# Proteome of visceral adipose tissue from chow-fed female C57BL/6N mice (1 to 445 of 4010)

Visceral fat was collected from female C57BL/6N mice kept on standard chow for 16 weeks starting at four weeks of age. The group served as the lean comparison in a study testing whether dietary DINCH, a plasticizer whose metabolite acts on PPARγ, alters adipose tissue in diet-induced obesity. Lysates were pooled across animals before analysis.

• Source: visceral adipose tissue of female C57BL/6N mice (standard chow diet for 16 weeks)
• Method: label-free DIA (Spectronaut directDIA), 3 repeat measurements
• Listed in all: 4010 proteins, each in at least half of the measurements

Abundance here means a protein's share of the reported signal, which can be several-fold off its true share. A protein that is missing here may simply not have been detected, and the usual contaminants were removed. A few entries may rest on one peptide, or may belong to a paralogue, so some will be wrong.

gene_name,protein_name,share (%)
Alb,Albumin,19
Fabp4,"Fatty acid-binding protein, adipocyte",8.7
Hbb-b1,Hemoglobin subunit beta-1,7.6
Actb,"Actin, cytoplasmic 1",6
Hba,Hemoglobin subunit alpha,5.5
Ca3,Carbonic anhydrase 3,4.8
Actbl2,Beta-actin-like protein 2,1.9
Tf,Serotransferrin,1.2
H2ac4,Histone H2A type 1-B,0.72
Vim,Vimentin,0.67
Tkt,Transketolase,0.5
Eef1a1,Elongation factor 1-alpha 1,0.49
Hpx,Hemopexin,0.48
Eno1,Alpha-enolase,0.46
Gapdh,Glyceraldehyde-3-phosphate dehydrogenase,0.4
Atp5f1b,"ATP synthase F(1) complex catalytic subunit beta, mitochondrial",0.36
H2bc7,Histone H2B type 1-F/J/L,0.35
H3-5,Histone H3.3C,0.34
Ppia,Peptidyl-prolyl cis-trans isomerase A,0.34
Ywhag,14-3-3 protein gamma,0.31
Cavin3,Caveolae-associated protein 3,0.31
Dbi,Acyl-CoA-binding protein,0.31
Dcn,Decorin,0.3
Hspa8,Heat shock cognate 71 kDa protein,0.29
Prdx1,Peroxiredoxin-1,0.29
Aldoa,Fructose-bisphosphate aldolase A,0.27
Adipoq,Adiponectin,0.27
Gsn,Gelsolin,0.25
Nid1,Nidogen-1,0.25
Atp5f1a,"ATP synthase F(1) complex subunit alpha, mitochondrial",0.24
Anxa5,Annexin A5,0.24
Lmna,Prelamin-A/C,0.24
Cavin2,Caveolae-associated protein 2,0.23
Fbn1,Fibrillin-1,0.23
Pdia3,Protein disulfide-isomerase A3,0.23
Ces1d,Carboxylesterase 1D,0.23
Mdh2,"Malate dehydrogenase, mitochondrial",0.23
Ighg2b,Immunoglobulin heavy constant gamma 2B,0.23
Hspa5,Endoplasmic reticulum chaperone BiP,0.22
Aoc3,Amine oxidase [copper-containing] 3,0.21
Acta2,"Actin, aortic smooth muscle",0.21
Hnrnpa2b1,Heterogeneous nuclear ribonucleoproteins A2/B1,0.2
Hspd1,"60 kDa heat shock protein, mitochondrial",0.19
Ehd2,EH domain-containing protein 2,0.19
Hsp90ab1,Heat shock protein HSP 90-beta,0.19
Hspa1b,Heat shock 70 kDa protein 1B,0.19
Kng1,Kininogen-1,0.18
Tuba1b,Tubulin alpha-1B chain,0.17
Calr,Calreticulin,0.17
Selenbp1,Methanethiol oxidase,0.17
Cav1,Caveolin-1,0.17
Cat,Catalase,0.16
Aldh2,"Aldehyde dehydrogenase, mitochondrial",0.16
Anxa6,Annexin A6,0.16
Etfa,"Electron transfer flavoprotein subunit alpha, mitochondrial",0.16
Cavin1,Caveolae-associated protein 1,0.15
Tpi1,Triosephosphate isomerase,0.14
Tagln,Transgelin,0.14
Vcp,Transitional endoplasmic reticulum ATPase,0.14
Plin1,Perilipin-1,0.13
Gc,Vitamin D-binding protein,0.13
Prdx6,Peroxiredoxin-6,0.13
Hbb-b2,Hemoglobin subunit beta-2,0.13
Pdha1,"Pyruvate dehydrogenase E1 component subunit alpha, somatic form, mitochondrial",0.13
Plin4,Perilipin-4,0.13
Ak2,"Adenylate kinase 2, mitochondrial",0.12
Plch1,"1-phosphatidylinositol 4,5-bisphosphate phosphodiesterase eta-1",0.12
Kiss1,Metastasis-suppressor KiSS-1,0.12
S100a6,Protein S100-A6,0.12
Ighm,Immunoglobulin heavy constant mu,0.12
H1-3,Histone H1.3,0.12
Hnrnpa1,Heterogeneous nuclear ribonucleoprotein A1,0.12
Cd36,Platelet glycoprotein 4,0.12
Serpina3m,Serine protease inhibitor A3M,0.11
Anxa2,Annexin A2,0.11
Flna,Filamin-A,0.11
Pc,"Pyruvate carboxylase, mitochondrial",0.11
Lamc1,Laminin subunit gamma-1,0.11
Cfl1,Cofilin-1,0.11
Serpina1d,Alpha-1-antitrypsin 1-4,0.11
G6pdx,Glucose-6-phosphate 1-dehydrogenase X,0.11
Uqcrc1,"Cytochrome b-c1 complex subunit 1, mitochondrial",0.11
Flnc,Filamin-C,0.11
Aldh6a1,"Methylmalonate-semialdehyde/malonate-semialdehyde dehydrogenase [acylating], mitochondrial",0.1
Lum,Lumican,0.1
Col1a2,Collagen alpha-2(I) chain,0.1
Ogn,Mimecan,0.1
P01864,Ig gamma-2A chain C region secreted form,0.1
Hspg2,Basement membrane-specific heparan sulfate proteoglycan core protein,0.1
Ywhab,14-3-3 protein beta/alpha,0.1
Glul,Glutamine synthetase,0.099
Gnb1,Guanine nucleotide-binding protein G(I)/G(S)/G(T) subunit beta-1,0.098
Phgdh,D-3-phosphoglycerate dehydrogenase,0.097
Fabp5,Fatty acid-binding protein 5,0.097
Retn,Resistin,0.097
Acadm,"Medium-chain specific acyl-CoA dehydrogenase, mitochondrial",0.096
Pkm,Pyruvate kinase PKM,0.096
Lamb1,Laminin subunit beta-1,0.095
H1-4,Histone H1.4,0.092
Igkc,Immunoglobulin kappa constant,0.091
Sncg,Gamma-synuclein,0.09
Aco2,"Aconitate hydratase, mitochondrial",0.089
Ckm,Creatine kinase M-type,0.087
Dstn,Destrin,0.087
Prkar2b,cAMP-dependent protein kinase type II-beta regulatory subunit,0.086
Sptan1,"Spectrin alpha chain, non-erythrocytic 1",0.086
Hspa9,"Stress-70 protein, mitochondrial",0.085
Apoa1,Apolipoprotein A-I,0.085
Park7,Parkinson disease protein 7 homolog,0.085
Pdhb,"Pyruvate dehydrogenase E1 component subunit beta, mitochondrial",0.083
Dpysl3,Dihydropyrimidinase-related protein 3,0.083
Nid2,Nidogen-2,0.083
Gpd1,"Glycerol-3-phosphate dehydrogenase [NAD(+)], cytoplasmic",0.083
Acat1,"Acetyl-CoA acetyltransferase, mitochondrial",0.082
Me1,NADP-dependent malic enzyme,0.082
Tgm2,Protein-glutamine gamma-glutamyltransferase 2,0.08
Idh1,Isocitrate dehydrogenase [NADP] cytoplasmic,0.08
Lgals1,Galectin-1,0.078
Fasn,Fatty acid synthase,0.078
Prdx2,Peroxiredoxin-2,0.077
Ivd,"Isovaleryl-CoA dehydrogenase, mitochondrial",0.076
Mdh1,"Malate dehydrogenase, cytoplasmic",0.075
Acta1,"Actin, alpha skeletal muscle",0.074
Ckb,Creatine kinase B-type,0.074
Gpx1,Glutathione peroxidase 1,0.074
Tagln3,Transgelin-3,0.074
H4c1,Histone H4,0.073
Lmnb1,Lamin-B1,0.072
St13,Hsc70-interacting protein,0.071
Eif4h,Eukaryotic translation initiation factor 4H,0.07
Col15a1,Collagen alpha-1(XV) chain,0.069
Lama4,Laminin subunit alpha-4,0.069
Serpinc1,Antithrombin-III,0.069
Des,Desmin,0.067
Prdx5,"Peroxiredoxin-5, mitochondrial",0.067
Hsp90b1,Endoplasmin,0.066
Tubb4b,Tubulin beta-4B chain,0.066
Ces1f,Carboxylesterase 1F,0.065
Ppp2cb,Serine/threonine-protein phosphatase 2A catalytic subunit beta isoform,0.065
S100a11,Protein S100-A11,0.065
Rps27a,Ubiquitin-ribosomal protein eS31 fusion protein,0.064
Cfd,Complement factor D,0.064
Rnh1,Ribonuclease inhibitor,0.064
Myl12b,Myosin regulatory light chain 12B,0.062
Pzp,Pregnancy zone protein,0.061
Myh1,Myosin-1,0.06
Cndp2,Cytosolic non-specific dipeptidase,0.06
Myh11,Myosin-11,0.059
Acsl1,Long-chain-fatty-acid--CoA ligase 1,0.059
Tln1,Talin-1,0.059
Aldh1a2,Retinal dehydrogenase 2,0.059
Ndufs1,"NADH-ubiquinone oxidoreductase 75 kDa subunit, mitochondrial",0.058
Fkbp1a,Peptidyl-prolyl cis-trans isomerase FKBP1A,0.058
Vcl,Vinculin,0.057
Actg1,"Actin, cytoplasmic 2",0.057
P4hb,Protein disulfide-isomerase,0.057
Actn1,Alpha-actinin-1,0.056
Etfb,Electron transfer flavoprotein subunit beta,0.056
Actg2,"Actin, gamma-enteric smooth muscle",0.054
Arhgdia,Rho GDP-dissociation inhibitor 1,0.054
Mug1,Murinoglobulin-1,0.053
Hnrnpk,Heterogeneous nuclear ribonucleoprotein K,0.053
Cp,Ceruloplasmin,0.052
Ywhaz,14-3-3 protein zeta/delta,0.052
Fga,Fibrinogen alpha chain,0.052
Eef1d,Elongation factor 1-delta,0.051
Sdha,"Succinate dehydrogenase [ubiquinone] flavoprotein subunit, mitochondrial",0.051
Akr1a1,Aldo-keto reductase family 1 member A1,0.051
Fn1,Fibronectin,0.05
Ldha,L-lactate dehydrogenase A chain,0.05
Blvrb,Flavin reductase (NADPH),0.049
Ncl,Nucleolin,0.049
Fhl1,Four and a half LIM domains protein 1,0.049
Fabp1,"Fatty acid-binding protein, liver",0.048
C3,Complement C3,0.047
Tagln2,Transgelin-2,0.047
Col1a1,Collagen alpha-1(I) chain,0.047
Rps21,Small ribosomal subunit protein eS21,0.047
Scp2,Sterol carrier protein 2,0.046
Eno3,Beta-enolase,0.046
Pgk1,Phosphoglycerate kinase 1,0.046
Ctsd,Cathepsin D,0.046
Lasp1,LIM and SH3 domain protein 1,0.046
Gda,Guanine deaminase,0.046
Mgll,Monoglyceride lipase,0.046
Ywhae,14-3-3 protein epsilon,0.046
Abcf1,ATP-binding cassette sub-family F member 1,0.046
Atp5if1,"ATPase inhibitor, mitochondrial",0.045
Hsp90aa1,Heat shock protein HSP 90-alpha,0.045
Dlst,"Dihydrolipoyllysine-residue succinyltransferase component of 2-oxoglutarate dehydrogenase complex, mitochondrial",0.045
Cfh,Complement factor H,0.045
Hnrnph1,Heterogeneous nuclear ribonucleoprotein H,0.044
Gstp1,Glutathione S-transferase P 1,0.044
P01801,Ig heavy chain V-III region J606,0.044
Gatd3,"Glutamine amidotransferase-like class 1 domain-containing protein 3, mitochondrial",0.044
Lpp,Lipoma-preferred partner homolog,0.044
Echs1,"Enoyl-CoA hydratase, mitochondrial",0.043
Myl11,Myosin regulatory light chain 11,0.042
Srsf2,Serine/arginine-rich splicing factor 2,0.042
Cfi,Complement factor I,0.042
Gnb2,Guanine nucleotide-binding protein G(I)/G(S)/G(T) subunit beta-2,0.042
Stip1,Stress-induced-phosphoprotein 1,0.042
Aldh1l1,Cytosolic 10-formyltetrahydrofolate dehydrogenase,0.042
Comt,Catechol O-methyltransferase,0.041
Hadha,"Trifunctional enzyme subunit alpha, mitochondrial",0.041
Ube2v1,Ubiquitin-conjugating enzyme E2 variant 1,0.041
Dpt,Dermatopontin,0.041
Hspe1,"10 kDa heat shock protein, mitochondrial",0.041
Krt19,"Keratin, type I cytoskeletal 19",0.041
Snx3,Sorting nexin-3,0.041
Hibadh,"3-hydroxyisobutyrate dehydrogenase, mitochondrial",0.041
Myl9,Myosin regulatory light polypeptide 9,0.041
Anxa1,Annexin A1,0.04
Cnn1,Calponin-1,0.04
Acsl5,Long-chain-fatty-acid--CoA ligase 5,0.04
Acads,"Short-chain specific acyl-CoA dehydrogenase, mitochondrial",0.04
Fgb,Fibrinogen beta chain,0.04
Ldhc,L-lactate dehydrogenase C chain,0.039
Ca5b,"Carbonic anhydrase 5B, mitochondrial",0.039
Ftl1,Ferritin light chain 1,0.039
Col6a1,Collagen alpha-1(VI) chain,0.039
Mcam,Cell surface glycoprotein MUC18,0.039
Serpina3k,Serine protease inhibitor A3K,0.038
Fth1,Ferritin heavy chain,0.038
Sorbs1,Sorbin and SH3 domain-containing protein 1,0.038
Pdia4,Protein disulfide-isomerase A4,0.038
Fabp3,"Fatty acid-binding protein, heart",0.038
Esyt1,Extended synaptotagmin-1,0.038
Eef2,Elongation factor 2,0.038
Cycs,"Cytochrome c, somatic",0.037
Ddt,D-dopachrome decarboxylase,0.037
H1-2,Histone H1.2,0.037
Gpd1l,Glycerol-3-phosphate dehydrogenase 1-like protein,0.037
Pdlim7,PDZ and LIM domain protein 7,0.037
Apoc3,Apolipoprotein C-III,0.037
Dld,"Dihydrolipoyl dehydrogenase, mitochondrial",0.036
Aox3,Aldehyde oxidase 3,0.036
Col4a2,Collagen alpha-2(IV) chain,0.036
Khsrp,Far upstream element-binding protein 2,0.035
Apoh,Beta-2-glycoprotein 1,0.035
Fubp1,Far upstream element-binding protein 1,0.035
Anxa3,Annexin A3,0.035
Acaa2,"3-ketoacyl-CoA thiolase, mitochondrial",0.035
Slc25a5,ADP/ATP translocase 2,0.035
Dpysl2,Dihydropyrimidinase-related protein 2,0.035
Ces1c,Carboxylesterase 1C,0.035
Gdi2,Rab GDP dissociation inhibitor beta,0.035
Ppa1,Inorganic pyrophosphatase,0.035
H1-5,Histone H1.5,0.035
Gstz1,Maleylacetoacetate isomerase,0.034
Pcbp2,Poly(rC)-binding protein 2,0.034
Rps28,Small ribosomal subunit protein eS28,0.034
Ttr,Transthyretin,0.033
Ttc3,E3 ubiquitin-protein ligase TTC3,0.033
Rps14,Small ribosomal subunit protein uS11,0.033
Tpm1,Tropomyosin alpha-1 chain,0.033
Lipe,Hormone-sensitive lipase,0.033
Pdia6,Protein disulfide-isomerase A6,0.033
Lmnb2,Lamin-B2,0.033
Hnrnpa3,Heterogeneous nuclear ribonucleoprotein A3,0.033
Hp,Haptoglobin,0.033
Ogdh,2-oxoglutarate dehydrogenase complex component E1,0.033
Ahcy,Adenosylhomocysteinase,0.033
Lama2,Laminin subunit alpha-2,0.033
Acadl,"Long-chain specific acyl-CoA dehydrogenase, mitochondrial",0.032
Tufm,"Elongation factor Tu, mitochondrial",0.032
Oxct1,"Succinyl-CoA:3-ketoacid coenzyme A transferase 1, mitochondrial",0.032
Palld,Palladin,0.032
Hmgb1,High mobility group protein B1,0.032
Atp6v1b2,"V-type proton ATPase subunit B, brain isoform",0.032
Mylk,"Myosin light chain kinase, smooth muscle",0.031
Pfn1,Profilin-1,0.031
Fkbp2,Peptidyl-prolyl cis-trans isomerase FKBP2,0.031
Naxe,NAD(P)H-hydrate epimerase,0.031
Vtn,Vitronectin,0.031
Gsto1,Glutathione S-transferase omega-1,0.031
Phb1,Prohibitin 1,0.031
Htr2c,5-hydroxytryptamine receptor 2C,0.031
P03987,Ig gamma-3 chain C region,0.031
Gsta3,Glutathione S-transferase A3,0.031
Hnrnpf,Heterogeneous nuclear ribonucleoprotein F,0.031
Rps12,Small ribosomal subunit protein eS12,0.03
Crip1,Cysteine-rich protein 1,0.03
Pebp1,Phosphatidylethanolamine-binding protein 1,0.03
Bsg,Basigin,0.03
Taldo1,Transaldolase,0.03
Vapb,Vesicle-associated membrane protein-associated protein B,0.03
Sfpq,"Splicing factor, proline- and glutamine-rich",0.03
Cotl1,Coactosin-like protein,0.03
Has1,Hyaluronan synthase 1,0.03
Carhsp1,Calcium-regulated heat stable protein 1,0.03
Pepd,Xaa-Pro dipeptidase,0.03
Sntb1,Beta-1-syntrophin,0.03
S100a13,Protein S100-A13,0.029
Aldh9a1,4-trimethylaminobutyraldehyde dehydrogenase,0.029
Sdhb,"Succinate dehydrogenase [ubiquinone] iron-sulfur subunit, mitochondrial",0.029
Psmb6,Proteasome subunit beta type-6,0.029
Srm,Spermidine synthase,0.029
Akr1b1,Aldo-keto reductase family 1 member B1,0.029
P06330,Ig heavy chain V region AC38 205.12,0.029
Acp1,Low molecular weight phosphotyrosine protein phosphatase,0.029
Stx4,Syntaxin-4,0.029
Fetub,Fetuin-B,0.029
Rbp4,Retinol-binding protein 4,0.029
Csrp1,Cysteine and glycine-rich protein 1,0.029
Anxa4,Annexin A4,0.029
Prelp,Prolargin,0.028
Septin2,Septin-2,0.028
Acly,ATP-citrate synthase,0.028
Got2,"Aspartate aminotransferase, mitochondrial",0.028
Cttn,Src substrate cortactin,0.028
Usp5,Ubiquitin carboxyl-terminal hydrolase 5,0.028
Ighv1-62-3,Ig heavy chain V region 1-62-3,0.028
Pgp,Glycerol-3-phosphate phosphatase,0.028
Cyb5a,Cytochrome b5,0.028
Dmtn,Dematin,0.027
Pgam1,Phosphoglycerate mutase 1,0.027
Uba1,Ubiquitin-like modifier-activating enzyme 1,0.027
Plpbp,Pyridoxal phosphate homeostasis protein,0.027
Suclg1,"Succinate--CoA ligase [ADP/GDP-forming] subunit alpha, mitochondrial",0.027
Idh3a,"Isocitrate dehydrogenase [NAD] subunit alpha, mitochondrial",0.027
Serpinh1,Serpin H1,0.027
Rgn,Regucalcin,0.027
Rdx,Radixin,0.027
Pakap,PALM2-AKAP2 fusion protein,0.027
Cltc,Clathrin heavy chain 1,0.027
Serpina1b,Alpha-1-antitrypsin 1-2,0.027
Chmp4b,Charged multivesicular body protein 4b,0.026
Cd300lg,CMRF35-like molecule 9,0.026
Eif5a,Eukaryotic translation initiation factor 5A-1,0.026
Msra,Mitochondrial peptide methionine sulfoxide reductase,0.026
Q91V76,Ester hydrolase C11orf54 homolog,0.026
Prdx3,"Thioredoxin-dependent peroxide reductase, mitochondrial",0.026
Ighg1,Ig gamma-1 chain C region secreted form,0.026
Cyb5b,Cytochrome b5 type B,0.026
Srsf1,Serine/arginine-rich splicing factor 1,0.025
Sptbn1,"Spectrin beta chain, non-erythrocytic 1",0.025
Lrpap1,Alpha-2-macroglobulin receptor-associated protein,0.025
Psmc4,26S proteasome regulatory subunit 6B,0.025
Ctsb,Cathepsin B,0.025
Lrp1,Prolow-density lipoprotein receptor-related protein 1,0.025
Pcca,"Propionyl-CoA carboxylase alpha chain, mitochondrial",0.025
Tinagl1,Tubulointerstitial nephritis antigen-like,0.025
H2az1,Histone H2A.Z,0.025
Rap1a,Ras-related protein Rap-1A,0.025
Eftud2,116 kDa U5 small nuclear ribonucleoprotein component,0.025
St6galnac1,"Alpha-N-acetylgalactosaminide alpha-2,6-sialyltransferase 1",0.024
Plec,Plectin,0.024
Pgd,"6-phosphogluconate dehydrogenase, decarboxylating",0.024
Coro1a,Coronin-1A,0.024
Capzb,F-actin-capping protein subunit beta,0.024
Col6a4,Collagen alpha-4(VI) chain,0.024
P01680,Ig kappa chain V-IV region S107B,0.024
Myh9,Myosin-9,0.024
Lamb2,Laminin subunit beta-2,0.024
Hrg,Histidine-rich glycoprotein,0.024
Bckdha,"2-oxoisovalerate dehydrogenase subunit alpha, mitochondrial",0.023
Brf2,Transcription factor IIIB 50 kDa subunit,0.023
Flnb,Filamin-B,0.023
Mtf2,Metal-response element-binding transcription factor 2,0.023
Wdr1,WD repeat-containing protein 1,0.023
Sh3glb1,Endophilin-B1,0.023
Pdlim3,PDZ and LIM domain protein 3,0.023
Fah,Fumarylacetoacetase,0.023
H2-K1,"H-2 class I histocompatibility antigen, K-B alpha chain",0.023
Cmbl,Carboxymethylenebutenolidase homolog,0.023
Pdxk,Pyridoxal kinase,0.023
Fgg,Fibrinogen gamma chain,0.023
P01637,Ig kappa chain V-V region T1,0.023
Ier5,Immediate early response gene 5 protein,0.023
Hnrnpc,Heterogeneous nuclear ribonucleoproteins C1/C2,0.023
Hadh,"Hydroxyacyl-coenzyme A dehydrogenase, mitochondrial",0.023
Oxct2a,"Succinyl-CoA:3-ketoacid coenzyme A transferase 2A, mitochondrial",0.022
Pgk2,Phosphoglycerate kinase 2,0.022
Ddx1,ATP-dependent RNA helicase DDX1,0.022
Hspa4,Heat shock 70 kDa protein 4,0.022
Tbca,Tubulin-specific chaperone A,0.022
Actn4,Alpha-actinin-4,0.022
Hnrnpd,Heterogeneous nuclear ribonucleoprotein D0,0.022
Eif4b,Eukaryotic translation initiation factor 4B,0.022
Msn,Moesin,0.022
Glo1,Lactoylglutathione lyase,0.022
Gstm1,Glutathione S-transferase Mu 1,0.022
Trim16,Tripartite motif-containing protein 16,0.022
Hagh,"Hydroxyacylglutathione hydrolase, mitochondrial",0.022
Mgst1,Microsomal glutathione S-transferase 1,0.022
Decr1,"2,4-dienoyl-CoA reductase [(3E)-enoyl-CoA-producing], mitochondrial",0.022
Pcp4l1,Purkinje cell protein 4-like protein 1,0.021
Gdi1,Rab GDP dissociation inhibitor alpha,0.021
Pcbp1,Poly(rC)-binding protein 1,0.021
Spta1,"Spectrin alpha chain, erythrocytic 1",0.021
Sod1,Superoxide dismutase [Cu-Zn],0.021
Tns1,Tensin-1,0.021
Dab2,Disabled homolog 2,0.021
Fbn2,Fibrillin-2,0.021
Abhd14b,Putative protein-lysine deacylase ABHD14B,0.021
Ppp2r1a,Serine/threonine-protein phosphatase 2A 65 kDa regulatory subunit A alpha isoform,0.021
Myl6b,Myosin light chain 6B,0.021
Plg,Plasminogen,0.021
Itih4,"Inter alpha-trypsin inhibitor, heavy chain 4",0.021
Cdv3,Protein CDV3,0.021
Ywhah,14-3-3 protein eta,0.021
P01631,Ig kappa chain V-II region 26-10,0.02
Rrbp1,Ribosome-binding protein 1,0.02
Prdx4,Peroxiredoxin-4,0.02
Pygm,"Glycogen phosphorylase, muscle form",0.02
Arpc5,Actin-related protein 2/3 complex subunit 5,0.02
Ak3,"GTP:AMP phosphotransferase AK3, mitochondrial",0.02
Bhmt,Betaine--homocysteine S-methyltransferase 1,0.02
Itgb1,Integrin beta-1,0.02
Pnpo,Pyridoxine-5'-phosphate oxidase,0.02
Cs,"Citrate synthase, mitochondrial",0.02
Tubb5,Tubulin beta-5 chain,0.02
Myl1,"Myosin light chain 1/3, skeletal muscle isoform",0.02
Coro1b,Coronin-1B,0.02
Gpx3,Glutathione peroxidase 3,0.02
Adk,Adenosine kinase,0.02
Snx2,Sorting nexin-2,0.02
Cox5b,"Cytochrome c oxidase subunit 5B, mitochondrial",0.019
Gstp2,Glutathione S-transferase P 2,0.019
Snrpg,Small nuclear ribonucleoprotein G,0.019
Ctbp1,C-terminal-binding protein 1,0.019
Zyx,Zyxin,0.019
Orm1,Alpha-1-acid glycoprotein 1,0.019
Nagk,N-acetyl-D-glucosamine kinase,0.019
Pgam2,Phosphoglycerate mutase 2,0.019
Dnaja2,DnaJ homolog subfamily A member 2,0.019
Isg15,Ubiquitin-like protein ISG15,0.019
Mocs3,Adenylyltransferase and sulfurtransferase MOCS3,0.019
Eef1g,Elongation factor 1-gamma,0.019
Pdhx,"Pyruvate dehydrogenase protein X component, mitochondrial",0.019
Sucla2,"Succinate--CoA ligase [ADP-forming] subunit beta, mitochondrial",0.019
Ak1,Adenylate kinase isoenzyme 1,0.019
Mvp,Major vault protein,0.019
Hadhb,"Trifunctional enzyme subunit beta, mitochondrial",0.019
Cbr1,Carbonyl reductase [NADPH] 1,0.019
Cpq,Carboxypeptidase Q,0.019
Atic,Bifunctional purine biosynthesis protein ATIC,0.018
Bin1,Myc box-dependent-interacting protein 1,0.018
S100a10,Protein S100-A10,0.018
Tbcb,Tubulin-folding cofactor B,0.018
Pgm1,Phosphoglucomutase-1,0.018
Bcat2,"Branched-chain-amino-acid aminotransferase, mitochondrial",0.018
Septin8,Septin-8,0.018
Impa1,Inositol monophosphatase 1,0.018

Adipocyte proteins such as Fabp4, carbonic anhydrase 3, adiponectin, acyl-CoA-binding protein and cavins 2 and 3 rank high alongside abundant blood proteins (albumin, hemoglobin, transferrin, hemopexin, IgG2b). Chaperones of the endoplasmic reticulum (BiP, calreticulin, Pdia3) are also prominent, in keeping with the secretory activity of adipocytes.